Bacteroides thetaiotaomicron BT_0911 – Putative integration host factor IHF alpha subunit

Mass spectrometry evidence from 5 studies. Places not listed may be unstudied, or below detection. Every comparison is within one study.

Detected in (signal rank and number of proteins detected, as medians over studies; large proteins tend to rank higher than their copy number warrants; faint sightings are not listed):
- cultured cells | no. 900 of 1900 (4 studies, 850 to 1200)
- cultured cells (Bacteroides thetaiotaomicron with Agathobacter rectalis) | no. 1300 of 2000 (1 study)

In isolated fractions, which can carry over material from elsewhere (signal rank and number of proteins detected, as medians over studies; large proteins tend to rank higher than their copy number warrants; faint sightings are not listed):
- cultured cells, membranes | no. 360 of 3200 (1 study)